## MRPL43, mitochondrial ribosomal protein L43, Sus scrofa [ENSSSCP00000011250]

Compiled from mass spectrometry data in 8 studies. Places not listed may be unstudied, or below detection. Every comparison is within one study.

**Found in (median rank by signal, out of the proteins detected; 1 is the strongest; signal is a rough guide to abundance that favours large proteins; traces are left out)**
  left ventricle | #1700 of 5000 (1 study)
  right ventricle | #2000 of 5000 (1 study)
  pancreatic ductal organoids | #2800 of 8300 (1 study)
  anterior pituitary cells | #2700 of 6400 (1 study)
  pancreas | #2900 of 6500 (2 studies, 2600 to 3200)
  left atrium | #2700 of 5200 (1 study)
  right atrium | #2800 of 5200 (1 study)
  longissimus dorsi muscle | #3000 of 5100 (1 study)
  liver | #3600 of 5600 (1 study)

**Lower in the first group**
  240 days vs 60 days of age — backfat of Ningxiang barrow pigs — 1.4x (n=3)
  360 days vs 60 days of age — backfat of Ningxiang barrow pigs — 1.4x (n=3)
  6 months vs 0 months old, small-body Lijiang pigs — longissimus dorsi muscle of small-body Lijiang pigs — 2.1x (n=3)